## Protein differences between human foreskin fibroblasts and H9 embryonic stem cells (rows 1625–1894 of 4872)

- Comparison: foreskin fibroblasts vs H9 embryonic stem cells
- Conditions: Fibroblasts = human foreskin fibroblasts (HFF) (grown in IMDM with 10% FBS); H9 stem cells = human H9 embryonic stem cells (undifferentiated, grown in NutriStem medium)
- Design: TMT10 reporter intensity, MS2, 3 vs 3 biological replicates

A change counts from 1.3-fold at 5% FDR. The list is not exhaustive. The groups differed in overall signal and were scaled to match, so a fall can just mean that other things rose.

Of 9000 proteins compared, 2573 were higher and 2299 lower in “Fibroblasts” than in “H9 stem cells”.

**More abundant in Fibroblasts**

| Gene name | Protein | Fold change | Consistent replicates |
| --- | --- | --- | --- |
| ANGPT1 | Angiopoietin-1 | 2.2-fold | 3/3 |
| BICC1 | Protein bicaudal C homolog 1 | 2.2-fold | 3/3 |
| PIK3CA | Phosphatidylinositol 4,5-bisphosphate 3-kinase catalytic subunit alpha isoform | 2.2-fold | 3/3 |
| BLZF1 | Golgin-45 | 2.2-fold | 3/3 |
| FHIP2B | FHF complex subunit HOOK-interacting protein 2B | 2.2-fold | 3/3 |
| MAPKBP1 | Mitogen-activated protein kinase-binding protein 1 | 2.2-fold | 3/3 |
| RAP1A | Ras-related protein Rap-1A | 2.2-fold | 3/3 |
| CALD1 | Caldesmon | 2.2-fold | 3/3 |
| TGFB1 | Transforming growth factor beta-1 proprotein | 2.2-fold | 3/3 |
| RSU1 | Ras suppressor protein 1 | 2.2-fold | 3/3 |
| PURB | Transcriptional regulator protein Pur-beta | 2.2-fold | 3/3 |
| PXK | PX domain-containing protein kinase-like protein | 2.2-fold | 3/3 |
| ACTG1 | Actin, cytoplasmic 2 | 2.2-fold | 3/3 |
| GPC1 | Glypican-1 | 2.2-fold | 3/3 |
| ACYP2 | Acylphosphatase-2 | 2.2-fold | 3/3 |
| AKT3 | RAC-gamma serine/threonine-protein kinase | 2.2-fold | 3/3 |
| MSN | Moesin | 2.2-fold | 3/3 |
| LGALS8 | Galectin-8 | 2.2-fold | 3/3 |
| ANTXR1 | Anthrax toxin receptor 1 | 2.2-fold | 3/3 |
| SNX18 | Sorting nexin-18 | 2.2-fold | 3/3 |
| CREB3L2 | Cyclic AMP-responsive element-binding protein 3-like protein 2 | 2.2-fold | 3/3 |
| PRR14 | Proline-rich protein 14 | 2.2-fold | 3/3 |
| GLT8D1 | Glycosyltransferase 8 domain-containing protein 1 | 2.2-fold | 3/3 |
| CTTN | Src substrate cortactin | 2.2-fold | 3/3 |
| TSC22D4 | TSC22 domain family protein 4 | 2.2-fold | 3/3 |
| CSTB | Cystatin-B | 2.2-fold | 3/3 |
| STK17B | Serine/threonine-protein kinase 17B | 2.2-fold | 3/3 |
| CAP1 | Adenylyl cyclase-associated protein 1 | 2.2-fold | 3/3 |
| FYCO1 | FYVE and coiled-coil domain-containing protein 1 | 2.2-fold | 3/3 |
| SPAG1 | Sperm-associated antigen 1 | 2.2-fold | 3/3 |
| ALDOB | Fructose-bisphosphate aldolase B | 2.2-fold | 3/3 |
| SEC24D | Protein transport protein Sec24D | 2.2-fold | 3/3 |
| TXNRD1 | Thioredoxin reductase 1, cytoplasmic | 2.2-fold | 3/3 |
| SLC17A5 | Sialin | 2.2-fold | 3/3 |
| SUMF1 | Formylglycine-generating enzyme | 2.2-fold | 3/3 |
| PACS1 | Phosphofurin acidic cluster sorting protein 1 | 2.2-fold | 3/3 |
| ZNF268 | Zinc finger protein 268 | 2.2-fold | 3/3 |
| STING1 | Stimulator of interferon genes protein | 2.2-fold | 3/3 |
| CEBPB | CCAAT/enhancer-binding protein beta | 2.2-fold | 3/3 |
| APPBP2 | Amyloid protein-binding protein 2 | 2.2-fold | 3/3 |
| TBX2 | T-box transcription factor TBX2 | 2.2-fold | 3/3 |
| DYNLT3 | Dynein light chain Tctex-type 3 | 2.2-fold | 3/3 |
| TBC1D23 | TBC1 domain family member 23 | 2.2-fold | 3/3 |
| DOCK9 | Dedicator of cytokinesis 9 | 2.2-fold | 3/3 |
| JCAD | Junctional cadherin 5-associated protein | 2.2-fold | 3/3 |
| BTBD8 | BTB/POZ domain-containing protein 8 | 2.2-fold | 3/3 |
| CST3 | Cystatin-C | 2.2-fold | 3/3 |
| TPD52L2 | Tumor protein D54 | 2.2-fold | 3/3 |
| AR | Androgen receptor | 2.2-fold | 3/3 |
| CA13 | Carbonic anhydrase 13 | 2.2-fold | 3/3 |
| RAB2A | Ras-related protein Rab-2A | 2.2-fold | 3/3 |
| ARPC2 | Actin-related protein 2/3 complex subunit 2 | 2.2-fold | 3/3 |
| SMAD3 | Mothers against decapentaplegic homolog 3 | 2.2-fold | 3/3 |
| NOTCH2 | Neurogenic locus notch homolog protein 2 | 2.2-fold | 3/3 |
| RAD23A | UV excision repair protein RAD23 homolog A | 2.2-fold | 3/3 |
| SLC35B2 | Adenosine 3'-phospho 5'-phosphosulfate transporter 1 | 2.2-fold | 3/3 |
| CROT | Peroxisomal carnitine O-octanoyltransferase | 2.2-fold | 3/3 |
| PSMD9 | 26S proteasome non-ATPase regulatory subunit 9 | 2.2-fold | 3/3 |
| RNF14 | E3 ubiquitin-protein ligase RNF14 | 2.2-fold | 3/3 |
| B4GALT1 | Beta-1,4-galactosyltransferase 1 | 2.2-fold | 3/3 |
| LAYN | Layilin | 2.2-fold | 3/3 |
| MFSD11 | UNC93-like protein MFSD11 | 2.2-fold | 3/3 |
| ZYX | Zyxin | 2.2-fold | 3/3 |
| COG8 | Conserved oligomeric Golgi complex subunit 8 | 2.2-fold | 3/3 |
| LIMS1 | LIM and senescent cell antigen-like-containing domain protein 1 | 2.2-fold | 3/3 |
| SLC12A4 | Solute carrier family 12 member 4 | 2.2-fold | 3/3 |
| PDLIM5 | PDZ and LIM domain protein 5 | 2.2-fold | 3/3 |
| SYNM | Synemin | 2.2-fold | 3/3 |
| DAPK2 | Death-associated protein kinase 2 | 2.2-fold | 3/3 |
| SMURF2 | E3 ubiquitin-protein ligase SMURF2 | 2.2-fold | 3/3 |
| MTDH | Protein LYRIC | 2.2-fold | 3/3 |
| TXN | Thioredoxin | 2.2-fold | 3/3 |
| SLC25A12 | Electrogenic aspartate/glutamate antiporter SLC25A12, mitochondrial | 2.2-fold | 3/3 |
| CNTNAP1 | Contactin-associated protein 1 | 2.2-fold | 3/3 |
| HSPG2 | Basement membrane-specific heparan sulfate proteoglycan core protein | 2.2-fold | 3/3 |
| RBCK1 | RanBP-type and C3HC4-type zinc finger-containing protein 1 | 2.2-fold | 3/3 |
| KLHL15 | Kelch-like protein 15 | 2.2-fold | 3/3 |
| MTSS2 | Protein MTSS 2 | 2.2-fold | 3/3 |
| ABCC3 | ATP-binding cassette sub-family C member 3 | 2.1-fold | 3/3 |
| UBE3C | Ubiquitin-protein ligase E3C | 2.1-fold | 3/3 |
| PHLDB1 | Pleckstrin homology-like domain family B member 1 | 2.1-fold | 3/3 |
| LRRC59 | Leucine-rich repeat-containing protein 59 | 2.1-fold | 3/3 |
| RAP1GDS1 | Rap1 GTPase-GDP dissociation stimulator 1 | 2.1-fold | 3/3 |
| TAP1 | Antigen peptide transporter 1 | 2.1-fold | 3/3 |
| TOR1AIP2 | Torsin-1A-interacting protein 2 | 2.1-fold | 3/3 |
| CCDC22 | Coiled-coil domain-containing protein 22 | 2.1-fold | 3/3 |
| NAGK | N-acetyl-D-glucosamine kinase | 2.1-fold | 3/3 |
| FHIP2A | FHF complex subunit HOOK interacting protein 2A | 2.1-fold | 3/3 |
| RGMB | Repulsive guidance molecule B | 2.1-fold | 3/3 |
| ARHGAP10 | Rho GTPase-activating protein 10 | 2.1-fold | 3/3 |
| IFI35 | Interferon-induced 35 kDa protein | 2.1-fold | 3/3 |
| SELENOM | Selenoprotein M | 2.1-fold | 3/3 |
| REEP5 | Receptor expression-enhancing protein 5 | 2.1-fold | 3/3 |
| GLTP | Glycolipid transfer protein | 2.1-fold | 3/3 |
| PKIG | cAMP-dependent protein kinase inhibitor gamma | 2.1-fold | 3/3 |
| PLAT | Tissue-type plasminogen activator | 2.1-fold | 3/3 |
| HEXB | Beta-hexosaminidase subunit beta | 2.1-fold | 3/3 |
| NBEAL1 | Neurobeachin-like protein 1 | 2.1-fold | 3/3 |
| MAFF | Transcription factor MafF | 2.1-fold | 3/3 |
| SGPP1 | Sphingosine-1-phosphate phosphatase 1 | 2.1-fold | 3/3 |
| ECE1 | Endothelin-converting enzyme 1 | 2.1-fold | 3/3 |
| PTTG1IP | Pituitary tumor-transforming gene 1 protein-interacting protein | 2.1-fold | 3/3 |
| ERGIC2 | Endoplasmic reticulum-Golgi intermediate compartment protein 2 | 2.1-fold | 3/3 |
| TES | Testin | 2.1-fold | 3/3 |
| GLIPR2 | Golgi-associated plant pathogenesis-related protein 1 | 2.1-fold | 3/3 |
| PCBP4 | Poly(rC)-binding protein 4 | 2.1-fold | 3/3 |
| EVI5L | EVI5-like protein | 2.1-fold | 3/3 |
| ASAP2 | Arf-GAP with SH3 domain, ANK repeat and PH domain-containing protein 2 | 2.1-fold | 3/3 |
| CNST | Consortin | 2.1-fold | 3/3 |
| ARPC4 | Actin-related protein 2/3 complex subunit 4 | 2.1-fold | 3/3 |
| ILDR2 | Immunoglobulin-like domain-containing receptor 2 | 2.1-fold | 3/3 |
| PPM1F | Protein phosphatase 1F | 2.1-fold | 3/3 |
| NMI | N-myc-interactor | 2.1-fold | 3/3 |
| BTBD9 | BTB/POZ domain-containing protein 9 | 2.1-fold | 3/3 |
| FCHSD1 | F-BAR and double SH3 domains protein 1 | 2.1-fold | 3/3 |
| RAB3C | Ras-related protein Rab-3C | 2.1-fold | 3/3 |
| CLIC1 | Chloride intracellular channel protein 1 | 2.1-fold | 3/3 |
| ATP9A | Probable phospholipid-transporting ATPase IIA | 2.1-fold | 3/3 |
| NOL3 | Nucleolar protein 3 | 2.1-fold | 3/3 |
| SLC16A2 | Monocarboxylate transporter 8 | 2.1-fold | 3/3 |
| TVP23B/TVP23C | Golgi apparatus membrane protein TVP23 homolog B | 2.1-fold | 3/3 |
| LIX1L | LIX1-like protein | 2.1-fold | 3/3 |
| MYL12A/MYL12B | Myosin regulatory light chain 12A | 2.1-fold | 3/3 |
| TRAM1 | Translocating chain-associated membrane protein 1 | 2.1-fold | 3/3 |
| SRXN1 | Sulfiredoxin-1 | 2.1-fold | 3/3 |
| RAB5C | Ras-related protein Rab-5C | 2.1-fold | 3/3 |
| CA12 | Carbonic anhydrase 12 | 2.1-fold | 3/3 |
| SLF2 | SMC5-SMC6 complex localization factor protein 2 | 2.1-fold | 3/3 |
| SNX11 | Sorting nexin-11 | 2.1-fold | 3/3 |
| MCFD2 | Multiple coagulation factor deficiency protein 2 | 2.1-fold | 3/3 |
| PHLDB2 | Pleckstrin homology-like domain family B member 2 | 2.1-fold | 3/3 |
| SEPTIN11 | Septin-11 | 2.1-fold | 3/3 |
| GNA11 | Guanine nucleotide-binding protein subunit alpha-11 | 2.1-fold | 3/3 |
| GIT2 | ARF GTPase-activating protein GIT2 | 2.1-fold | 3/3 |
| UEVLD | Ubiquitin-conjugating enzyme E2 variant 3 | 2.1-fold | 3/3 |

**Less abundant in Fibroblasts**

| Gene | Name | Fold change | Consistent replicates |
| --- | --- | --- | --- |
| JUP | Junction plakoglobin | 1.7-fold | 3/3 |
| TTC19 | Tetratricopeptide repeat protein 19, mitochondrial | 1.7-fold | 3/3 |
| DHTKD1 | 2-oxoadipate dehydrogenase complex component E1 | 1.7-fold | 3/3 |
| CADM2 | Cell adhesion molecule 2 | 1.7-fold | 3/3 |
| MTPAP | Poly(A) RNA polymerase, mitochondrial | 1.7-fold | 3/3 |
| SEMA4C | Semaphorin-4C | 1.7-fold | 3/3 |
| PABPN1 | Polyadenylate-binding protein 2 | 1.7-fold | 3/3 |
| CENPM | Centromere protein M | 1.7-fold | 3/3 |
| CYB5A | Cytochrome b5 | 1.7-fold | 3/3 |
| NOL9 | Polynucleotide 5'-hydroxyl-kinase NOL9 | 1.7-fold | 3/3 |
| SNRPF | Small nuclear ribonucleoprotein F | 1.7-fold | 3/3 |
| KIF2A | Kinesin-like protein KIF2A | 1.7-fold | 3/3 |
| EPHB4 | Ephrin type-B receptor 4 | 1.7-fold | 3/3 |
| KIF20B | Kinesin-like protein KIF20B | 1.7-fold | 3/3 |
| GTF2I | General transcription factor II-I | 1.7-fold | 3/3 |
| SKP2 | S-phase kinase-associated protein 2 | 1.7-fold | 3/3 |
| SLC25A13 | Electrogenic aspartate/glutamate antiporter SLC25A13, mitochondrial | 1.7-fold | 3/3 |
| PCNA | Proliferating cell nuclear antigen | 1.7-fold | 3/3 |
| SLC3A2 | Amino acid transporter heavy chain SLC3A2 | 1.7-fold | 3/3 |
| MORF4L2 | Mortality factor 4-like protein 2 | 1.7-fold | 3/3 |
| PLXDC2 | Plexin domain-containing protein 2 | 1.7-fold | 3/3 |
| YJU2 | Splicing factor YJU2 | 1.7-fold | 3/3 |
| PDF | Peptide deformylase, mitochondrial | 1.7-fold | 3/3 |
| STAG2 | Cohesin subunit SA-2 | 1.7-fold | 3/3 |
| ARID2 | AT-rich interactive domain-containing protein 2 | 1.7-fold | 3/3 |
| C1orf21 | Uncharacterized protein C1orf21 | 1.7-fold | 3/3 |
| POLR3K | DNA-directed RNA polymerase III subunit RPC10 | 1.7-fold | 3/3 |
| LIN7A | Protein lin-7 homolog A | 1.7-fold | 3/3 |
| SRSF10 | Serine/arginine-rich splicing factor 10 | 1.7-fold | 3/3 |
| ZNF302 | Zinc finger protein 302 | 1.7-fold | 3/3 |
| SERF1A | Small EDRK-rich factor 1 | 1.7-fold | 3/3 |
| POLR1G | DNA-directed RNA polymerase I subunit RPA34 | 1.7-fold | 3/3 |
| PHF8 | Histone lysine demethylase PHF8 | 1.7-fold | 3/3 |
| SUZ12 | Polycomb protein SUZ12 | 1.7-fold | 3/3 |
| CHERP | Calcium homeostasis endoplasmic reticulum protein | 1.7-fold | 3/3 |
| CDCA2 | Cell division cycle-associated protein 2 | 1.7-fold | 3/3 |
| TDRP | Testis development-related protein | 1.7-fold | 3/3 |
| KCNK5 | Potassium channel subfamily K member 5 | 1.7-fold | 3/3 |
| DNAH3 | Dynein axonemal heavy chain 3 | 1.7-fold | 3/3 |
| NOL11 | Nucleolar protein 11 | 1.7-fold | 3/3 |
| CTBP2 | C-terminal-binding protein 2 | 1.7-fold | 3/3 |
| POU3F1 | POU domain, class 3, transcription factor 1 | 1.7-fold | 3/3 |
| IRF3 | Interferon regulatory factor 3 | 1.7-fold | 3/3 |
| POLR1B | DNA-directed RNA polymerase I subunit RPA2 | 1.7-fold | 3/3 |
| AURKA | Aurora kinase A | 1.7-fold | 3/3 |
| MEN1 | Menin | 1.7-fold | 3/3 |
| MYEF2 | Myelin expression factor 2 | 1.7-fold | 3/3 |
| TARBP2 | RISC-loading complex subunit TARBP2 | 1.7-fold | 3/3 |
| NUCKS1 | Nuclear ubiquitous casein and cyclin-dependent kinase substrate 1 | 1.7-fold | 3/3 |
| PPM1G | Protein phosphatase 1G | 1.7-fold | 3/3 |
| CCDC88C | Protein Daple | 1.7-fold | 3/3 |
| PSPC1 | Paraspeckle component 1 | 1.7-fold | 3/3 |
| PQBP1 | Polyglutamine-binding protein 1 | 1.7-fold | 3/3 |
| CHDH | Choline dehydrogenase, mitochondrial | 1.7-fold | 3/3 |
| POMK | Protein O-mannose kinase | 1.7-fold | 3/3 |
| ATAT1 | Alpha-tubulin N-acetyltransferase 1 | 1.7-fold | 3/3 |
| BUB3 | Mitotic checkpoint protein BUB3 | 1.7-fold | 3/3 |
| ORC5 | Origin recognition complex subunit 5 | 1.7-fold | 3/3 |
| BUB1 | Mitotic checkpoint serine/threonine-protein kinase BUB1 | 1.7-fold | 3/3 |
| SPAG7 | Sperm-associated antigen 7 | 1.7-fold | 3/3 |
| PCCA | Propionyl-CoA carboxylase alpha chain, mitochondrial | 1.7-fold | 3/3 |
| AAMP | Angio-associated migratory cell protein | 1.7-fold | 3/3 |
| UBR7 | Putative E3 ubiquitin-protein ligase UBR7 | 1.7-fold | 3/3 |
| DNTTIP2 | Deoxynucleotidyltransferase terminal-interacting protein 2 | 1.7-fold | 3/3 |
| PEX1 | Peroxisomal ATPase PEX1 | 1.7-fold | 3/3 |
| ZNF525 | Zinc finger protein 525 | 1.7-fold | 3/3 |
| CBX3 | Chromobox protein homolog 3 | 1.7-fold | 3/3 |
| SP3 | Transcription factor Sp3 | 1.7-fold | 3/3 |
| GATM | Glycine amidinotransferase, mitochondrial | 1.7-fold | 3/3 |
| TRIM33 | E3 ubiquitin-protein ligase TRIM33 | 1.7-fold | 3/3 |
| ANGEL2 | Protein angel homolog 2 | 1.7-fold | 3/3 |
| SFT2D3 | Vesicle transport protein SFT2C | 1.6-fold | 3/3 |
| NCBP1 | Nuclear cap-binding protein subunit 1 | 1.6-fold | 3/3 |
| CARMIL1 | F-actin-uncapping protein LRRC16A | 1.6-fold | 3/3 |
| SERPING1 | Plasma protease C1 inhibitor | 1.6-fold | 3/3 |
| PRMT1 | Protein arginine N-methyltransferase 1 | 1.6-fold | 3/3 |
| BRD2 | Bromodomain-containing protein 2 | 1.6-fold | 3/3 |
| PGD | 6-phosphogluconate dehydrogenase, decarboxylating | 1.6-fold | 3/3 |
| PIMREG | Protein PIMREG | 1.6-fold | 3/3 |
| TYW3 | tRNA wybutosine-synthesizing protein 3 homolog | 1.6-fold | 3/3 |
| OBI1 | ORC ubiquitin ligase 1 | 1.6-fold | 3/3 |
| MORC2 | ATPase MORC2 | 1.6-fold | 3/3 |
| ZNF462 | Zinc finger protein 462 | 1.6-fold | 3/3 |
| MAD2L2 | Mitotic spindle assembly checkpoint protein MAD2B | 1.6-fold | 3/3 |
| HNRNPA1/HNRNPA1L2/HNRNPA1L3 | Heterogeneous nuclear ribonucleoprotein A1 | 1.6-fold | 3/3 |
| EHMT1 | Histone-lysine N-methyltransferase EHMT1 | 1.6-fold | 3/3 |
| CDK5RAP1 | Mitochondrial tRNA methylthiotransferase CDK5RAP1 | 1.6-fold | 3/3 |
| LDHB | L-lactate dehydrogenase B chain | 1.6-fold | 3/3 |
| PSPH | Phosphoserine phosphatase | 1.6-fold | 3/3 |
| POP7 | Ribonuclease P protein subunit p20 | 1.6-fold | 3/3 |
| HIKESHI | Protein Hikeshi | 1.6-fold | 3/3 |
| LSM2 | U6 snRNA-associated Sm-like protein LSm2 | 1.6-fold | 3/3 |
| POLR3B | DNA-directed RNA polymerase III subunit RPC2 | 1.6-fold | 3/3 |
| LMNB1 | Lamin-B1 | 1.6-fold | 3/3 |
| ADAR | Double-stranded RNA-specific adenosine deaminase | 1.6-fold | 3/3 |
| HNRNPD | Heterogeneous nuclear ribonucleoprotein D0 | 1.6-fold | 3/3 |
| CCDC12 | Coiled-coil domain-containing protein 12 | 1.6-fold | 3/3 |
| TRA2B | Transformer-2 protein homolog beta | 1.6-fold | 3/3 |
| TTLL12 | Tubulin--tyrosine ligase-like protein 12 | 1.6-fold | 3/3 |
| RAD51AP1 | RAD51-associated protein 1 | 1.6-fold | 3/3 |
| GATC | Glutamyl-tRNA(Gln) amidotransferase subunit C, mitochondrial | 1.6-fold | 3/3 |
| BRD3 | Bromodomain-containing protein 3 | 1.6-fold | 3/3 |
| TIMM44 | Mitochondrial import inner membrane translocase subunit TIM44 | 1.6-fold | 3/3 |
| ASNS | Asparagine synthetase [glutamine-hydrolyzing] | 1.6-fold | 3/3 |
| NUP50 | Nuclear pore complex protein Nup50 | 1.6-fold | 3/3 |
| PIAS2 | E3 SUMO-protein ligase PIAS2 | 1.6-fold | 3/3 |
| PNN | Pinin | 1.6-fold | 3/3 |
| POGZ | Pogo transposable element with ZNF domain | 1.6-fold | 3/3 |
| ADAM23 | Disintegrin and metalloproteinase domain-containing protein 23 | 1.6-fold | 3/3 |
| ICAM3 | Intercellular adhesion molecule 3 | 1.6-fold | 3/3 |
| HMGB2 | High mobility group protein B2 | 1.6-fold | 3/3 |
| C11orf98 | Uncharacterized protein C11orf98 | 1.6-fold | 3/3 |
| IWS1 | Protein IWS1 homolog | 1.6-fold | 3/3 |
| PKP2 | Plakophilin-2 | 1.6-fold | 3/3 |
| GPR50 | Melatonin-related receptor | 1.6-fold | 3/3 |
| CLSPN | Claspin | 1.6-fold | 3/3 |
| DNAJC18 | DnaJ homolog subfamily C member 18 | 1.6-fold | 3/3 |
| HCFC1 | Host cell factor 1 | 1.6-fold | 3/3 |
| NHSL2 | NHS-like protein 2 | 1.6-fold | 3/3 |
| CNDP2 | Cytosolic non-specific dipeptidase | 1.6-fold | 3/3 |
| DDX11 | ATP-dependent DNA helicase DDX11 | 1.6-fold | 3/3 |
| SURF2 | Surfeit locus protein 2 | 1.6-fold | 3/3 |
| DNAJB5 | DnaJ homolog subfamily B member 5 | 1.6-fold | 3/3 |
| DEPDC1B | DEP domain-containing protein 1B | 1.6-fold | 3/3 |
| AGPAT5 | 1-acyl-sn-glycerol-3-phosphate acyltransferase epsilon | 1.6-fold | 3/3 |
| MSX2 | Homeobox protein MSX-2 | 1.6-fold | 3/3 |
| GUSB | Beta-glucuronidase | 1.6-fold | 3/3 |
| MTF2 | Metal-response element-binding transcription factor 2 | 1.6-fold | 3/3 |
| ZMAT2 | Zinc finger matrin-type protein 2 | 1.6-fold | 3/3 |
| SHMT2 | Serine hydroxymethyltransferase, mitochondrial | 1.6-fold | 3/3 |
| HOMER1 | Homer protein homolog 1 | 1.6-fold | 3/3 |
| CHAF1B | Chromatin assembly factor 1 subunit B | 1.6-fold | 3/3 |
| MRPS31 | Small ribosomal subunit protein mS31 | 1.6-fold | 3/3 |
| C9orf72 | Guanine nucleotide exchange factor C9orf72 | 1.6-fold | 3/3 |
| AKAP1 | A-kinase anchor protein 1, mitochondrial | 1.6-fold | 3/3 |